## Mus musculus Zinc finger CCCH domain-containing protein 3 (Zc3h3)

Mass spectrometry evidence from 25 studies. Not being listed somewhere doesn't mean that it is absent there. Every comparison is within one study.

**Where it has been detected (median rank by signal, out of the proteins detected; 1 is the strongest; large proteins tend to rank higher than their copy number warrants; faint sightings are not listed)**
• late 1-cell embryo; rank 1500 of 5200 (2 studies, 1400 to 1600)
• MII oocytes; rank 2100 of 5200 (2 studies, 2000 to 2200)
• retina; rank 3500 of 7300 (3 studies, 2100 to 4900)
• colon epithelium (Mus musculus with Citrobacter rodentium); rank 4200 of 6300 (1 study)
• activated B cells; rank 4700 of 7800 (2 studies)
• mini-oocytes; rank 4200 of 6000 (1 study)
• spleen; rank 4700 of 7600 (2 studies, 3900 to 5500)
• embryonic stem cells; rank 4400 of 6400 (3 studies, 3100 to 5700)
• IMG microglial cells; rank 4800 of 7300 (1 study)
• round spermatids; rank 4900 of 7000 (1 study)
• blood progenitor cells; rank 5600 of 8300 (1 study)

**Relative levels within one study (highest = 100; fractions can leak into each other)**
• brain 100, kidney 5, liver 2
• late 1-cell embryo 100, MII oocytes 90, blastocyst 85, morula 37, down to late 2-cell embryo 13

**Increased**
• untreated culture for 12 h vs 0 h [cultured early preimplantation embryos of mice]: 4.7× (n=2)
• osmotic stress (sucrose 450 mosm/L, 24 h) vs control medium, both mock transfected [mouse embryonic fibroblast (MEF) cells]: 1.9× (n=5)
• osmotic stress (sucrose 450 mosm/L, 24 h) vs control medium, both Bpgm knockdown [mouse embryonic fibroblast (MEF) cells]: 2.6× (n=5)
• early pachytene vs zygotene spermatocytes [sorted male germ cells from mouse testis]: quantified only in Early pachytene (n=3)

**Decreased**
• activated vs naive [primary B cells from mouse lymph nodes]: 2.5× (n=3)
• TLR9 ligand added vs none, in Rock1 knockout B cells stimulated with anti-IgM and anti-CD40 [splenic CD23+ B cells from mice, purified and stimulated in vitro]: 1.3× (n=4)
• anti-CD40 (40 h) vs naive [B cells purified from lymph nodes of adult C57BL/6 mice]: 1.9× (n=3)
• anti-CD40 + IL-4 (40 h) vs naive [B cells purified from lymph nodes of adult C57BL/6 mice]: 2.1× (n=3)
• anti-IgM (40 h) vs naive [B cells purified from lymph nodes of adult C57BL/6 mice]: 2.9× (n=3)
• anti-IgM + anti-CD40 (40 h) vs naive [B cells purified from lymph nodes of adult C57BL/6 mice]: quantified only in naive (n=3); this study has 2 more such comparisons
• cycloheximide (9 h) vs untreated (9 h) [cultured early preimplantation embryos of mice]: 21× (n=2)
• late 2-cell embryo vs late 1-cell embryo [mouse oocytes and preimplantation embryos]: 7.8× (n=3)
• IgE and IL-4 vs untreated [cultured primary mouse mast cells]: 1.7× (n=4)
• IgE and IL-33 vs untreated [cultured primary mouse mast cells]: 1.6× (n=4)
• IL-4 and IL-33 vs untreated [cultured primary mouse mast cells]: 1.8× (n=4)
• IgE, IL-4 and IL-33 vs untreated [cultured primary mouse mast cells]: 3.1× (n=4)
• tirapazamine-resistant subline (kept in 5 µM tirapazamine) vs parental line [mouse MH22a hepatoma cells]: 1.3× (n=3)
• rd10 (vehicle-treated) vs normal C57BL/6J [neural retina of mice at postnatal day 18]: 2× (n=4)

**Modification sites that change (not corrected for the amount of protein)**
• S380 phosphorylation (Q8CHP0): JAK2 V617F vs wild-type JAK2, both untreated [mouse Ba/F3 pro-B cells expressing JAK2]: quantified only in WT untreated (n=4)
• S380 phosphorylation (Q8CHP0): EPO vs untreated, wild-type JAK2 [mouse Ba/F3 pro-B cells expressing JAK2]: quantified only in WT untreated (n=4)
• S380 phosphorylation (Q8CHP0): 4OHT induction of cRAF-ErT2 (2 h) vs non-induced, both with DMSO [Erk1-knockout, Erk2-null mouse embryonic stem cells expressing analogue-sensitive Erk2 Q103A and inducible cRAF-ErT2]: 1.9× higher (n=3)
• S380 phosphorylation (Q8CHP0): 1-NM-PP1 vs DMSO pretreatment, both with 4OHT induction [Erk1-knockout, Erk2-null mouse embryonic stem cells expressing analogue-sensitive Erk2 Q103A and inducible cRAF-ErT2]: 1.9× lower (n=3)
• S917 phosphorylation (Q8CHP0): 4OHT induction of cRAF-ErT2 (2 h) vs non-induced, both with DMSO [Erk1-knockout, Erk2-null mouse embryonic stem cells expressing analogue-sensitive Erk2 Q103A and inducible cRAF-ErT2]: 1.7× higher (n=3)
• S917 phosphorylation (Q8CHP0): 1-NM-PP1 vs DMSO pretreatment, both with 4OHT induction [Erk1-knockout, Erk2-null mouse embryonic stem cells expressing analogue-sensitive Erk2 Q103A and inducible cRAF-ErT2]: 1.4× lower (n=3)